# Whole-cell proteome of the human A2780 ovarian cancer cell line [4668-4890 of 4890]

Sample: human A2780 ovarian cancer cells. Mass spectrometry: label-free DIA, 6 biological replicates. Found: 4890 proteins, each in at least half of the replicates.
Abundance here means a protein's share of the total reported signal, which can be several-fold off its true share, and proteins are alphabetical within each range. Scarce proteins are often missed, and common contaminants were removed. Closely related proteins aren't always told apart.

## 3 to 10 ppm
AAR2 (Protein AAR2 homolog); AGFG2 (Arf-GAP domain and FG repeat-containing protein 2); ARB2A (Cotranscriptional regulator ARB2A); ATF7IP (Activating transcription factor 7-interacting protein 1); ATP11A (Phospholipid-transporting ATPase IH); ATP2B4 (Plasma membrane calcium-transporting ATPase 4); ATRN (Attractin); BUD13 (BUD13 homolog); C17orf75 (Protein Njmu-R1); C2orf69 (Mitochondrial protein C2orf69); CBLL1 (E3 ubiquitin-protein ligase Hakai); CCDC88A (Girdin); CDK5RAP1 (Mitochondrial tRNA methylthiotransferase CDK5RAP1); CNOT4 (CCR4-NOT transcription complex subunit 4); COG1 (Conserved oligomeric Golgi complex subunit 1); COL1A1 (Collagen alpha-1(I) chain); COL6A1 (Collagen alpha-1(VI) chain); DHRS11 (Dehydrogenase/reductase SDR family member 11); DNAJC16 (DnaJ homolog subfamily C member 16); ECD (Protein ecdysoneless homolog); ECE1 (Endothelin-converting enzyme 1); ELF1 (ETS-related transcription factor Elf-1); ELOVL1 (Very long chain fatty acid elongase 1); ELP4 (Elongator complex protein 4); ENDOD1 (Endonuclease domain-containing 1 protein); EPHB3/EPHB4 (Ephrin type-B receptor 3).
ERCC2 (General transcription and DNA repair factor IIH helicase subunit XPD); ETV3 (ETS translocation variant 3); EXOC6 (Exocyst complex component 6); FABP3 (Fatty acid-binding protein, heart); FAR2 (Fatty acyl-CoA reductase 2); FAT1 (Protocadherin Fat 1); FHIP2A (FHF complex subunit HOOK interacting protein 2A); GCC2 (GRIP and coiled-coil domain-containing protein 2); GLRX (Glutaredoxin-1); GPATCH8 (G patch domain-containing protein 8); GTPBP3 (5-taurinomethyluridine-[tRNA] synthase subunit GTPB3, mitochondrial); HELZ (Probable helicase with zinc finger domain); HOMER3 (Homer protein homolog 3); IKBKG (NF-kappa-B essential modulator); ISCA1 (Iron-sulfur cluster assembly 1 homolog, mitochondrial); KDELR1 (ER lumen protein-retaining receptor 1); KIF3B (Kinesin-like protein KIF3B); KLHL13 (Kelch-like protein 13); KLHL22 (Kelch-like protein 22); LGMN (Legumain); LMBR1 (Limb region 1 protein homolog); MAGED1 (Melanoma-associated antigen D1); MAP2K3 (Dual specificity mitogen-activated protein kinase kinase 3); MARK3 (MAP/microtubule affinity-regulating kinase 3); MAU2 (MAU2 chromatid cohesion factor homolog); MCRIP2 (MAPK regulated corepressor interacting protein 2).
METTL26 (Methyltransferase-like 26); MIDEAS (Mitotic deacetylase-associated SANT domain protein); MRGBP (MRG/MORF4L-binding protein); MTMR1 (Phosphatidylinositol-3-phosphate phosphatase MTMR1); MYH11 (Myosin-11); NDE1 (Nuclear distribution protein nudE homolog 1); NFKBIB (NF-kappa-B inhibitor beta); NHERF2 (Na(+)/H(+) exchange regulatory cofactor NHE-RF2); NOL8 (Nucleolar protein 8); NOTCH2 (Neurogenic locus notch homolog protein 2); NT5DC3 (5'-nucleotidase domain-containing protein 3); OBSL1 (Obscurin-like protein 1); PALM3 (Paralemmin-3); PAM (Peptidyl-glycine alpha-amidating monooxygenase); PANK2 (Pantothenate kinase 2, mitochondrial); PARP10 (Protein mono-ADP-ribosyltransferase PARP10); PHC1 (Polyhomeotic-like protein 1); PHC3 (Polyhomeotic-like protein 3); PIK3CB (Phosphatidylinositol 4,5-bisphosphate 3-kinase catalytic subunit beta isoform); POM121 (Nuclear envelope pore membrane protein POM 121); POMGNT1 (Protein O-linked-mannose beta-1,2-N-acetylglucosaminyltransferase 1); PPP1R13L (RelA-associated inhibitor); PRKACB (cAMP-dependent protein kinase catalytic subunit beta); PRRC2B (Protein PRRC2B); PSRC1 (Proline/serine-rich coiled-coil protein 1); PTCD1 (Pentatricopeptide repeat-containing protein 1, mitochondrial).
RELCH (RAB11-binding protein RELCH); RILPL1 (RILP-like protein 1); RIMOC1 (RAB7A-interacting MON1-CCZ1 complex subunit 1); RPS6KA4 (Ribosomal protein S6 kinase alpha-4); RPS6KB2 (Ribosomal protein S6 kinase beta-2); RRP36 (Ribosomal RNA processing protein 36 homolog); RSBN1 (Lysine-specific demethylase 9); SAMD4A (Protein Smaug homolog 1); SIX4 (Homeobox protein SIX4); SMG7 (Nonsense-mediated mRNA decay factor SMG7); SOWAHC (Ankyrin repeat domain-containing protein SOWAHC); SPECC1 (Cytospin-B); SSNA1 (Microtubule nucleation factor SSNA1); STEEP1 (STING ER exit protein); STIM1 (Stromal interaction molecule 1); STK11IP (Serine/threonine-protein kinase 11-interacting protein); STX18 (Syntaxin-18); SUOX (Sulfite oxidase, mitochondrial); SURF2 (Surfeit locus protein 2); SYNRG (Synergin gamma); TAB2 (TGF-beta-activated kinase 1 and MAP3K7-binding protein 2); TCIRG1 (V-type proton ATPase 116 kDa subunit a 3); TFAP4 (Transcription factor AP-4); TMEM120A (Transmembrane protein 120A); TMEM161A (Transmembrane protein 161A); TMEM245 (Transmembrane protein 245).
TNIP1 (TNFAIP3-interacting protein 1); TRHDE (Thyrotropin-releasing hormone-degrading ectoenzyme); TRIM29 (Tripartite motif-containing protein 29); TSC2 (Tuberin); TSC22D2 (TSC22 domain family protein 2); TTF2 (Transcription termination factor 2); TXN2 (Thioredoxin, mitochondrial); UBE2J1 (Ubiquitin-conjugating enzyme E2 J1); UIMC1 (BRCA1-A complex subunit RAP80); USP34 (Ubiquitin carboxyl-terminal hydrolase 34); VPS37B (Vacuolar protein sorting-associated protein 37B); WDR89 (WD repeat-containing protein 89); WDR91 (WD repeat-containing protein 91); WWC1 (Protein KIBRA); YRDC (Threonylcarbamoyl-AMP synthase); ZFAND1 (AN1-type zinc finger protein 1); ZFP36L2 (mRNA decay activator protein ZFP36L2); ZNF281 (Zinc finger protein 281); ZNF830 (Zinc finger protein 830); ZNG1B/ZNG1A (Zinc-regulated GTPase metalloprotein activator 1B); ZNRF2 (E3 ubiquitin-protein ligase ZNRF2).

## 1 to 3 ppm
ABL1 (Tyrosine-protein kinase ABL1); AGTPBP1 (Cytosolic carboxypeptidase 1); ALG6 (Dolichyl pyrophosphate Man9GlcNAc2 alpha-1,3-glucosyltransferase); ARHGEF11 (Rho guanine nucleotide exchange factor 11); ARID1A (AT-rich interactive domain-containing protein 1A); ARID4B (AT-rich interactive domain-containing protein 4B); BCL10 (B-cell lymphoma/leukemia 10); CCNT2 (Cyclin-T2); CEBPB (CCAAT/enhancer-binding protein beta); CENPF (Centromere protein F); CLYBL (Citramalyl-CoA lyase, mitochondrial); COMMD7 (COMM domain-containing protein 7); COQ6 (Ubiquinone biosynthesis monooxygenase COQ6, mitochondrial); COX11 (Cytochrome c oxidase assembly protein COX11, mitochondrial); CREBBP (CREB-binding protein).
DNAAF2 (Protein kintoun); DYNC2I2 (Cytoplasmic dynein 2 intermediate chain 2); FAM83D (Protein FAM83D); FHL2 (Four and a half LIM domains protein 2); GGT7 (Glutathione hydrolase 7); GLUD2 (Glutamate dehydrogenase 2, mitochondrial); GSTM4 (Glutathione S-transferase Mu 4); HMMR (Hyaluronan mediated motility receptor); JADE1 (Protein Jade-1); JUND (Transcription factor JunD); KCMF1 (E3 ubiquitin-protein ligase KCMF1); KIF15 (Kinesin-like protein KIF15); KIFAP3 (Kinesin-associated protein 3); KRAS (GTPase KRas); LENG1 (Leukocyte receptor cluster member 1).
LRRC8C (Volume-regulated anion channel subunit LRRC8C); MELK (Maternal embryonic leucine zipper kinase); MFSD1 (Lysosomal dipeptide transporter MFSD1); MICAL3 ([F-actin]-monooxygenase MICAL3); MICOS13 (MICOS complex subunit MIC13); MLLT10 (Protein AF-10); MPLKIP (M-phase-specific PLK1-interacting protein); MRPL30 (Large ribosomal subunit protein uL30m); MSL1 (Male-specific lethal 1 homolog); MT-ND1 (NADH-ubiquinone oxidoreductase chain 1); MTFR1L (Mitochondrial fission regulator 1-like); MTG2 (Mitochondrial ribosome-associated GTPase 2); MTMR10 (Myotubularin-related protein 10); MTSS2 (Protein MTSS 2); NADSYN1 (Glutamine-dependent NAD(+) synthetase).
NFAT5 (Nuclear factor of activated T-cells 5); NFIX (Nuclear factor 1 X-type); NFX1 (Transcriptional repressor NF-X1); NME6 (Nucleoside diphosphate kinase 6); NOMO3/NOMO2 (BOS complex subunit NOMO3); NUBPL (Iron-sulfur cluster transfer protein NUBPL); PARS2 (Probable proline--tRNA ligase, mitochondrial); PHF21A (PHD finger protein 21A); PI4K2B (Phosphatidylinositol 4-kinase type 2-beta); PIK3R1 (Phosphatidylinositol 3-kinase regulatory subunit alpha); PIP4P1 (Type 1 phosphatidylinositol 4,5-bisphosphate 4-phosphatase); PLEKHA1 (Pleckstrin homology domain-containing family A member 1); PLTP (Phospholipid transfer protein); POMGNT2 (Protein O-linked-mannose beta-1,4-N-acetylglucosaminyltransferase 2); PPCDC (Phosphopantothenoylcysteine decarboxylase).
PPP1R12C (Protein phosphatase 1 regulatory subunit 12C); PRPF39 (Pre-mRNA-processing factor 39); PSEN1 (Presenilin-1); PTTG1/PTTG2 (Securin); RANGRF (Ran guanine nucleotide release factor); RAP2C (Ras-related protein Rap-2c); RBSN (Rabenosyn-5); REPIN1 (DNA-binding protein REPIN1); RNF170 (E3 ubiquitin-protein ligase RNF170); RSPRY1 (RING finger and SPRY domain-containing protein 1); SAP18 (Histone deacetylase complex subunit SAP18); SDF2 (Stromal cell-derived factor 2); SFT2D2 (Vesicle transport protein SFT2B); SIRT2 (NAD-dependent protein deacetylase sirtuin-2); SLC20A2 (Sodium-dependent phosphate transporter 2).
SLC29A2 (Equilibrative nucleoside transporter 2); SNIP1 (Smad nuclear-interacting protein 1); STK38L (Serine/threonine-protein kinase 38-like); TAMM41 (Phosphatidate cytidylyltransferase, mitochondrial); TANGO6 (Transport and Golgi organization protein 6 homolog); TAOK1 (Serine/threonine-protein kinase TAO1); TAPBPL (Tapasin-related protein); THADA (tRNA (32-2'-O)-methyltransferase regulator THADA); TRMT11 (tRNA (guanine(10)-N(2))-methyltransferase TRMT11); TSPO (Translocator protein); TTK (Dual specificity protein kinase TTK); UBIAD1 (UbiA prenyltransferase domain-containing protein 1); UBR2 (E3 ubiquitin-protein ligase UBR2); UCKL1 (Uridine-cytidine kinase-like 1); WDR62 (WD repeat-containing protein 62).

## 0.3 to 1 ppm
BUB1B (Mitotic checkpoint serine/threonine-protein kinase BUB1 beta); DCAF5 (DDB1- and CUL4-associated factor 5); EPN3 (Epsin-3); GON7 (EKC/KEOPS complex subunit GON7); INCENP (Inner centromere protein); KLF16 (Krueppel-like factor 16); MADD (MAP kinase-activating death domain protein); SEC11C (Signal peptidase complex catalytic subunit SEC11C).